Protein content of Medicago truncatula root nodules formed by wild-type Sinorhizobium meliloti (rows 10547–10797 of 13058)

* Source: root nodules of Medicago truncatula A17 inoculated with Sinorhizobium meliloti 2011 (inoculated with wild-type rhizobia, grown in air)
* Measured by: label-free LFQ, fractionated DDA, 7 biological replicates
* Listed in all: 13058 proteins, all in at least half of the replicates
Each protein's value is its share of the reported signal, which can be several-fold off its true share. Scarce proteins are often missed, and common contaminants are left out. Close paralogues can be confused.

* 25502088, BTB/POZ domain plant protein from Medicago truncatula	5.8 ppm
* G7ZYN1, DEAD-box ATP-dependent RNA helicase from Medicago truncatula	5.8 ppm
* csaA, Putative chaperone protein from Sinorhizobium meliloti	5.8 ppm
* 25492146, Putative S2P endopeptidase from Medicago truncatula	5.8 ppm
* 25480605, Tyrosine kinase family protein from Medicago truncatula	5.8 ppm
* ID:35966406, hypothetical protein from Sinorhizobium meliloti	5.8 ppm
* 11410732, BAG family molecular chaperone regulator 5 from Medicago truncatula	5.8 ppm
* 25497757, LRR receptor-like kinase family protein from Medicago truncatula	5.8 ppm
* MTR_2g036040, D-aminoacyl-tRNA deacylase from Medicago truncatula	5.8 ppm
* 25481889, Putative Lunapark domain-containing protein from Medicago truncatula	5.8 ppm
* ID:35967692, Putative tRNA/rRNA methyltransferase from Sinorhizobium meliloti	5.8 ppm
* 11428533, CD2 antigen cytoplasmic tail-binding-like protein from Medicago truncatula	5.8 ppm
* A0A072V4Y6, Plasma-membrane choline transporter family protein from Medicago truncatula	5.8 ppm
* 25486135, Putative Zinc finger, MYND-type from Medicago truncatula	5.8 ppm
* 25482515, Putative transcription factor WD40-like family from Medicago truncatula	5.8 ppm
* 11427964, Plant/T32M21-140 protein from Medicago truncatula	5.8 ppm
* 25496743, Mitogen-activated protein kinase from Medicago truncatula	5.8 ppm
* 11445982, Annexin from Medicago truncatula	5.8 ppm
* A0A072V3D4, Myb-like domain-containing protein from Medicago truncatula	5.8 ppm
* 25490143, Malic enzyme from Medicago truncatula	5.8 ppm
* 11444338, Papain family cysteine protease from Medicago truncatula	5.8 ppm
* 25496858, Aluminum activated malate transporter family protein from Medicago truncatula	5.8 ppm
* ID:35968272, putative transmembrane protein from Sinorhizobium meliloti	5.8 ppm
* ID:35938132, Acyl-CoA dehydrogenase from Sinorhizobium meliloti	5.8 ppm
* 11414335, LRR receptor-like kinase from Medicago truncatula	5.8 ppm
* gtrA, Transcription regulator of matPQMAB operon,GntR family from Sinorhizobium meliloti	5.8 ppm
* 25502558, Lysine-specific histone demethylase-like protein from Medicago truncatula	5.8 ppm
* 25493982, Defective in cullin neddylation protein from Medicago truncatula	5.8 ppm
* recO, DNA repair protein from Sinorhizobium meliloti	5.8 ppm
* 25501675, Methylesterase from Medicago truncatula	5.8 ppm
* MTR_6g021760, Pre-rRNA-processing protein ESF2, putative from Medicago truncatula	5.8 ppm
* 11424173, ATP-binding protein from Medicago truncatula	5.8 ppm
* 11435581, Lactoylglutathione lyase-like protein from Medicago truncatula	5.7 ppm
* ID:35917046, ABC transporter,periplasmic solute-binding protein from Sinorhizobium meliloti	5.7 ppm
* A0A072TIY3, ABC transporter family protein from Medicago truncatula	5.7 ppm
* G7KWE0, Phosphatidylcholine-sterol acyltransferase from Medicago truncatula	5.7 ppm
* 11437132, Plant/MNA5-17 protein from Medicago truncatula	5.7 ppm
* ID:35922576, hypothetical protein from Sinorhizobium meliloti	5.7 ppm
* 11422692, Calmodulin-interacting-like protein from Medicago truncatula	5.7 ppm
* G7IMK4, Protein arginine methyltransferase NDUFAF7 from Medicago truncatula	5.7 ppm
* B7FJT3, Putative transcription factor C2H2 family from Medicago truncatula	5.7 ppm
* 11442379, Nudix hydrolase-like protein from Medicago truncatula	5.7 ppm
* ID:35916725, Transcriptional regulator,LysR family from Sinorhizobium meliloti	5.7 ppm
* G7JSW4, Receptor-like serine/threonine-protein kinase from Medicago truncatula	5.7 ppm
* G7KD73, Rhodanese-related sulfurtransferase from Medicago truncatula	5.7 ppm
* 11432651, Putative xylogalacturonan beta-1,3-xylosyltransferase from Medicago truncatula	5.7 ppm
* 11431072, Sigma factor sigb regulation rsbq-like protein from Medicago truncatula	5.7 ppm
* fhs, putative formate--tetrahydrofolate ligase from Sinorhizobium meliloti	5.7 ppm
* 25495297, Death receptor interacting protein, putative from Medicago truncatula	5.7 ppm
* A0A072TVC9, Calmodulin-binding transcription activator from Medicago truncatula	5.7 ppm
* 11417407, Serine/threonine-protein kinase RIO1 from Medicago truncatula	5.7 ppm
* 11443307, Myosin heavy chain-like protein, putative from Medicago truncatula	5.7 ppm
* 11430239, Putative nucleotide-binding alpha-beta plait domain-containing protein from Medicago truncatula	5.7 ppm
* pchB, Putative salycilate biosynthesis protein from Sinorhizobium meliloti	5.7 ppm
* 25491229, F-box/kelch-repeat plant protein from Medicago truncatula	5.7 ppm
* ID:35966217, putative transmembrane protein from Sinorhizobium meliloti	5.7 ppm
* 11405505, WAT1-related protein from Medicago truncatula	5.7 ppm
* 25495823, DNA replication factor C complex subunit 3 from Medicago truncatula	5.7 ppm
* 25501765, Amidase C869.01-like protein, putative from Medicago truncatula	5.7 ppm
* 25486798, Caffeic acid O-methyltransferase from Medicago truncatula	5.7 ppm
* ID:35935110, Putative transcriptional regulator from Sinorhizobium meliloti	5.7 ppm
* ID:35965474, putative transcriptional regulator from Sinorhizobium meliloti	5.7 ppm
* hemN, HemN coproporphyrinogen III oxidase from Sinorhizobium meliloti	5.7 ppm
* bioM, Biotin ABC transporter,ATP-binding component from Sinorhizobium meliloti	5.7 ppm
* 25494374, Acetyltransferase (GNAT) domain protein from Medicago truncatula	5.7 ppm
* 11421073, DNA (Cytosine-5)-methyltransferase DRM1/2 from Medicago truncatula	5.7 ppm
* 11410499, rRNA adenine N(6)-methyltransferase from Medicago truncatula	5.7 ppm
* 11414619, Low temperature viability protein, putative from Medicago truncatula	5.7 ppm
* A0A072UXV3, Peroxisomal membrane 22 kDa (Mpv17/PMP22) family protein from Medicago truncatula	5.7 ppm
* 11417056, Transmembrane protein, putative from Medicago truncatula	5.7 ppm
* ivdH, Putative isovaleryl-CoA dehydrogenase from Sinorhizobium meliloti	5.7 ppm
* 25487002, Lectin kinase family protein from Medicago truncatula	5.7 ppm
* G7ISL3, BRCT domain DNA repair protein from Medicago truncatula	5.7 ppm
* btaA from Sinorhizobium meliloti	5.7 ppm
* 11423951, MAP kinase kinase kinase-like protein from Medicago truncatula	5.7 ppm
* A0A072UQT1, Serine/Threonine-kinase rio2 from Medicago truncatula	5.7 ppm
* 25482450, Putative 43kDa postsynaptic protein from Medicago truncatula	5.7 ppm
* 11442699, Endonuclease/exonuclease/phosphatase family protein from Medicago truncatula	5.7 ppm
* MTR_5g026645, Formin-like protein from Medicago truncatula	5.7 ppm
* A0A072USY8, LRR receptor-like kinase from Medicago truncatula	5.7 ppm
* G7INC8, Mo-molybdopterin cofactor sulfurase from Medicago truncatula	5.7 ppm
* ID:35934704, Putative transcriptional regulator from Sinorhizobium meliloti	5.7 ppm
* ID:35969056, MFS-type transport protein from Sinorhizobium meliloti	5.7 ppm
* 11416521, DUF1685 family protein from Medicago truncatula	5.7 ppm
* 11429437, Uncharacterized protein from Medicago truncatula	5.7 ppm
* 25493705, PPR containing plant protein from Medicago truncatula	5.7 ppm
* MTR_6g038570, Uncharacterized protein from Medicago truncatula	5.7 ppm
* G7J3G3, Peptidyl-tRNA hydrolase II (PTH2) family protein from Medicago truncatula	5.7 ppm
* ID:35966884, putative transmembrane protein from Sinorhizobium meliloti	5.7 ppm
* ID:35965805, putative transmembrane protein from Sinorhizobium meliloti	5.7 ppm
* ID:35934598, SAM-dependent methyltransferase,may be involved in cobalamin metabolism from Sinorhizobium meliloti	5.7 ppm
* 11436454, Cyclin-like F-box protein from Medicago truncatula	5.6 ppm
* ID:35968644, Putative isochorismatase family protein from Sinorhizobium meliloti	5.6 ppm
* ID:35968641, Putative glutamine synthetase from Sinorhizobium meliloti	5.6 ppm
* G7KC19, Amino-terminal domain cyclin from Medicago truncatula	5.6 ppm
* 25480955, TPR1-like protein from Medicago truncatula	5.6 ppm
* A0A072V7E6, Nodule-specific Glycine Rich Peptide from Medicago truncatula	5.6 ppm
* MTR_2g055320, 2-aminoethanethiol dioxygenase-like protein from Medicago truncatula	5.6 ppm
* 25485261, Protein transport protein SEC23 from Medicago truncatula	5.6 ppm
* MLO1, MLO-like protein from Medicago truncatula	5.6 ppm
* dusB, tRNA-dihydrouridine synthase B from Sinorhizobium meliloti	5.6 ppm
* ID:35922019, decarboxylase from Sinorhizobium meliloti	5.6 ppm
* ID:35936483, Putative small heat shock protein,hsp20 family from Sinorhizobium meliloti	5.6 ppm
* 25489471, Outer arm dynein light chain 1 from Medicago truncatula	5.6 ppm
* 25483828, Iron-sulfur cluster assembly protein IscA from Medicago truncatula	5.6 ppm
* MTR_3g081560, Non-specific serine/threonine protein kinase from Medicago truncatula	5.6 ppm
* 25483514, Helicase from Medicago truncatula	5.6 ppm
* 25489798, Putative transcription factor WD40-like family from Medicago truncatula	5.6 ppm
* G7J930, NAC transcription factor-like protein from Medicago truncatula	5.6 ppm
* 11407972, EF-hand protein from Medicago truncatula	5.6 ppm
* G7K8M3, SWAP (Suppressor-of-white-APricot)/surp domain protein, putative from Medicago truncatula	5.6 ppm
* ID:35968926, Diguanylate cyclase from Sinorhizobium meliloti	5.6 ppm
* 11442963, Uncharacterized protein from Medicago truncatula	5.6 ppm
* MTR_2g023290, F0F1 ATP synthase subunit gamma from Medicago truncatula	5.6 ppm
* G7K184, Cancer-related nucleoside-triphosphatase-like protein from Medicago truncatula	5.6 ppm
* A0A072VCZ9, Bark storage-like protein from Medicago truncatula	5.6 ppm
* 25495081, Katanin p80 WD40 repeat-containing subunit B1 homolog from Medicago truncatula	5.6 ppm
* 25499001, Peptide/nitrate transporter from Medicago truncatula	5.6 ppm
* 25493936, DNA mismatch repair MSH3-like protein from Medicago truncatula	5.6 ppm
* 25493632, Subtilisin-like serine protease from Medicago truncatula	5.6 ppm
* 11416229, Putative transcription factor WD40-like family from Medicago truncatula	5.6 ppm
* G7IYL7, Intermediate peptidase from Medicago truncatula	5.6 ppm
* 25485966, Peroxisomal targeting signal type 2 receptor from Medicago truncatula	5.6 ppm
* G7KG56, Nonsense-mediated mRNA decay protein from Medicago truncatula	5.6 ppm
* 11416574, Cytochrome P450 family 71 protein from Medicago truncatula	5.6 ppm
* 11446573, 60S ribosomal L35-like protein from Medicago truncatula	5.6 ppm
* 11416476, Putative major sperm protein (MSP) from Medicago truncatula	5.6 ppm
* 11439220, Chaperon protein P13.9, putative from Medicago truncatula	5.6 ppm
* MTR_4g016730, ADP/ATP carrier protein from Medicago truncatula	5.6 ppm
* rkpJ, Capsule polysaccharide export protein from Sinorhizobium meliloti	5.6 ppm
* G7KJE7, Sesquiterpene synthase from Medicago truncatula	5.6 ppm
* 11412492, LEC14B homolog from Medicago truncatula	5.6 ppm
* MTR_6g070890, Late embryogenesis abundant protein from Medicago truncatula	5.6 ppm
* 11414548, GTP-binding protein HflX from Medicago truncatula	5.6 ppm
* A0A072TT39, Exostosin-like protein from Medicago truncatula	5.6 ppm
* MTR_3g024460, NBS-LRR type disease resistance protein from Medicago truncatula	5.6 ppm
* 25485197, CDPK adapter protein, putative from Medicago truncatula	5.6 ppm
* ID:35973224, putative signal peptide protein from Sinorhizobium meliloti	5.6 ppm
* ID:35937664, Putative transcriptional regulator,lysR family protein from Sinorhizobium meliloti	5.6 ppm
* 11426023, PPR containing plant-like protein from Medicago truncatula	5.6 ppm
* G7K8I2, RNA helicase from Medicago truncatula	5.6 ppm
* ID:35937095, Putative sugar uptake ABC transporter periplasmic solute-binding protein precursor from Sinorhizobium meliloti	5.5 ppm
* G7K4C7, Import inner membrane translocase subunit TIM22 from Medicago truncatula	5.5 ppm
* ID:35919743, Transcriptional regulator,GntR family from Sinorhizobium meliloti	5.5 ppm
* ID:35968572, hypothetical protein from Sinorhizobium meliloti	5.5 ppm
* G7ISN7, Myb-like transcription factor family protein from Medicago truncatula	5.5 ppm
* 11405245, Phospholipid-transporting ATPase from Medicago truncatula	5.5 ppm
* 11427516, Calcium-dependent lipid-binding (CaLB domain) family protein from Medicago truncatula	5.5 ppm
* 11416913, V-type proton ATPase subunit a from Medicago truncatula	5.5 ppm
* 11421285, Putative transcription factor WD40-like family from Medicago truncatula	5.5 ppm
* ID:35973393, Putative oxidoreductase from Sinorhizobium meliloti	5.5 ppm
* A0A072TVP5, FTSH extracellular protease family protein from Medicago truncatula	5.5 ppm
* 25480356, Expansin-like protein B1 from Medicago truncatula	5.5 ppm
* A0A072U7I5, NSP-interacting kinase-like protein from Medicago truncatula	5.5 ppm
* G7J3V2, F-box/LRR plant protein from Medicago truncatula	5.5 ppm
* arcA2, ArcA2 arginine deiminase from Sinorhizobium meliloti	5.5 ppm
* ID:35966629, hypothetical protein from Sinorhizobium meliloti	5.5 ppm
* 11411380, Laccase from Medicago truncatula	5.5 ppm
* 11415575, Elongator complex protein from Medicago truncatula	5.5 ppm
* 25491424, Putative CRAL-TRIO lipid binding domain, GOLD domain, CRAL/TRIO domain-containing protein from Medicago truncatula	5.5 ppm
* 25495838, HSP20-like chaperone superfamily protein from Medicago truncatula	5.5 ppm
* A0A072UUG1, Putative vacuolar protein sorting protein 26 related protein from Medicago truncatula	5.5 ppm
* A0A072U0A2, Zinc induced facilitator-like protein from Medicago truncatula	5.5 ppm
* 11438622, Ribosome silencing factor from Medicago truncatula	5.5 ppm
* 11439740, 2OG-Fe(II) oxygenase family protein from Medicago truncatula	5.5 ppm
* 25480598, HXXXD-type acyl-transferase family protein from Medicago truncatula	5.5 ppm
* A0A072VQ01, MEF2BNB-like protein from Medicago truncatula	5.5 ppm
* 11438520, DUF493 family protein from Medicago truncatula	5.5 ppm
* 11443301, Uncharacterized protein from Medicago truncatula	5.5 ppm
* 11414471, Reticulon-like protein from Medicago truncatula	5.5 ppm
* 25499657, Nicotianamine synthase-like protein from Medicago truncatula	5.5 ppm
* MTR_4g065010, Oral cancer overexpressed protein from Medicago truncatula	5.5 ppm
* 25500876, Pre-mRNA-splicing factor of RES complex protein from Medicago truncatula	5.5 ppm
* 11429782, Methyltransferase family protein from Medicago truncatula	5.5 ppm
* ID:35965279, Putative L-fucose dehydrogenase (D-threo aldose 1-dehydrogenase) from Sinorhizobium meliloti	5.5 ppm
* 11440655, Aspartate racemase from Medicago truncatula	5.5 ppm
* G7K663, Autophagy-related protein from Medicago truncatula	5.5 ppm
* MTR_8g020200, ELF4-like protein from Medicago truncatula	5.5 ppm
* A0A072VB91, Hexosyltransferase from Medicago truncatula	5.5 ppm
* MTR_3g078410, Alpha-N-acetylglucosaminidase family protein from Medicago truncatula	5.5 ppm
* G7KVE3, Nudix hydrolase-like protein from Medicago truncatula	5.5 ppm
* 25493478, LRR receptor-like kinase from Medicago truncatula	5.5 ppm
* 11409501, Cytidine/deoxycytidylate deaminase family protein from Medicago truncatula	5.5 ppm
* ID:35965744, hypothetical protein from Sinorhizobium meliloti	5.5 ppm
* ID:35973412, Putative short chain acyl-CoA transferase from Sinorhizobium meliloti	5.5 ppm
* G7L560, Endoribonuclease dicer-like protein from Medicago truncatula	5.5 ppm
* ID:35935140, Hypothetical protein from Sinorhizobium meliloti	5.5 ppm
* amtB, putative ammonium transporter from Sinorhizobium meliloti	5.5 ppm
* 11429085, Putative nucleoside-triphosphate phosphatase from Medicago truncatula	5.5 ppm
* A0A072UJR1, 4-coumarate:CoA ligase-like protein from Medicago truncatula	5.5 ppm
* ID:35935841, Putative membrane-anchored protein from Sinorhizobium meliloti	5.5 ppm
* 11446577, Putative microtubule-associated protein RP/EB from Medicago truncatula	5.5 ppm
* 11423120, Single-stranded DNA-binding protein from Medicago truncatula	5.5 ppm
* ID:35936519, putative oxidoreductase from Sinorhizobium meliloti	5.4 ppm
* A0A072U7M1, C4-dicarboxylate transporter/malic acid transporter from Medicago truncatula	5.4 ppm
* 11440002, Putative transcription factor Tesmin family from Medicago truncatula	5.4 ppm
* 25493791, Beta-1,3-galactosyltransferase-like protein from Medicago truncatula	5.4 ppm
* 11445329, Serine/Threonine kinase family protein from Medicago truncatula	5.4 ppm
* ID:35966554, Hypothetical protein from Sinorhizobium meliloti	5.4 ppm
* 25501656, Oxygen-evolving enhancer protein 1 from Medicago truncatula	5.4 ppm
* 11412169, Protein reversion-TO-ethylene SENSITIVITY protein from Medicago truncatula	5.4 ppm
* A0A072TT95, Eukaryotic aspartyl protease family protein from Medicago truncatula	5.4 ppm
* 25497872, Uncharacterized protein from Medicago truncatula	5.4 ppm
* 25486726, Putative RecQ mediated genome instability protein from Medicago truncatula	5.4 ppm
* MTR_3g112310, Putative 16S rRNA (Cytidine(1402)-2-O)-methyltransferase from Medicago truncatula	5.4 ppm
* 11411939, NAC transcription factor-like protein from Medicago truncatula	5.4 ppm
* 11419562, DNA-binding bromodomain protein, putative from Medicago truncatula	5.4 ppm
* ordL, Putative oxidoreductase from Sinorhizobium meliloti	5.4 ppm
* G7L7E6, Pectinesterase from Medicago truncatula	5.4 ppm
* 11406151, Protein SCAR from Medicago truncatula	5.4 ppm
* 11414433, Receptor-like Serine/Threonine-kinase ALE2-like protein from Medicago truncatula	5.4 ppm
* 11417013, AMSH-like ubiquitin thioesterase from Medicago truncatula	5.4 ppm
* A0A072UAE9, Uncharacterized protein from Medicago truncatula	5.4 ppm
* G7JB51, Putative Zinc finger, RanBP2-type from Medicago truncatula	5.4 ppm
* 11428987, Protein F1K23.6-, putative from Medicago truncatula	5.4 ppm
* 11423169, Putative CTAG/Pcc1 family protein from Medicago truncatula	5.4 ppm
* G7LEJ7, Flavin-containing monooxygenase from Medicago truncatula	5.4 ppm
* 11438450, Polyribonucleotide nucleotidyltransferase from Medicago truncatula	5.4 ppm
* ID:35967317, N-acetyltransferase from Sinorhizobium meliloti	5.4 ppm
* 11406507, 50S ribosomal protein L35 from Medicago truncatula	5.4 ppm
* ID:35967966, hypothetical protein from Sinorhizobium meliloti	5.4 ppm
* 11432685, Executer 1 from Medicago truncatula	5.4 ppm
* 25488362, Heat shock protein 70 (HSP70)-interacting protein, putative from Medicago truncatula	5.4 ppm
* 11425947, Auxin efflux carrier family protein from Medicago truncatula	5.4 ppm
* ID:35969182, Putative carbon monoxide dehydrogenase large subunit transmembrane protein from Sinorhizobium meliloti	5.4 ppm
* mdeA, Putative methionine gamma-lyase from Sinorhizobium meliloti	5.4 ppm
* 11434329, Late embryogenesis abundant protein from Medicago truncatula	5.4 ppm
* A0A072TPY8, UNE1-like protein from Medicago truncatula	5.4 ppm
* ID:35920490, Sensor histidine kinase from Sinorhizobium meliloti	5.4 ppm
* A0A072V433, Putative transcription factor WRKY family from Medicago truncatula	5.4 ppm
* G7JUS4, Plant/mmn10-180 protein from Medicago truncatula	5.4 ppm
* MTR_8g099820, Putative sterile alpha motif/pointed domain-containing protein from Medicago truncatula	5.4 ppm
* MTR_7g106680, Cellulose synthase from Medicago truncatula	5.4 ppm
* 25482876, Benzyl alcohol O-benzoyltransferase from Medicago truncatula	5.4 ppm
* G7I2P5, 4-coumarate:CoA ligase-like protein from Medicago truncatula	5.4 ppm
* ID:35916580, hypothetical protein from Sinorhizobium meliloti	5.4 ppm
* lacR, Putative lacI-type transcriptional regulator from Sinorhizobium meliloti	5.4 ppm
* 11437276, Putative transferase from Medicago truncatula	5.4 ppm
* A0A072UTU7, O-acyltransferase from Medicago truncatula	5.4 ppm
* ID:35919707, Transcriptional regulator,TetR family from Sinorhizobium meliloti	5.4 ppm
* G7IRX1, rRNA-processing protein PIN domain protein from Medicago truncatula	5.4 ppm
* 11430086, 4-hydroxy-tetrahydrodipicolinate synthase from Medicago truncatula	5.4 ppm
* 25493860, Putative S phase cyclin A-associated protein in the endoplasmic reticulum from Medicago truncatula	5.4 ppm
* ID:35918597, Transcriptional regulator,ArsR family from Sinorhizobium meliloti	5.4 ppm
* 11426470, LRR receptor-like kinase family protein from Medicago truncatula	5.4 ppm
* A0A072V0E3, p-loop nucleoside triphosphate hydrolase superfamily protein from Medicago truncatula	5.4 ppm
* 11444568, Armadillo/beta-catenin repeat protein, putative from Medicago truncatula	5.4 ppm
* MTR_2g437060, mTERF protein from Medicago truncatula	5.4 ppm
* 11438382, Lipase from Medicago truncatula	5.4 ppm
* 11426682, Serine/Threonine kinase family protein from Medicago truncatula	5.3 ppm
* 11408121, EF hand calcium-binding family protein from Medicago truncatula	5.3 ppm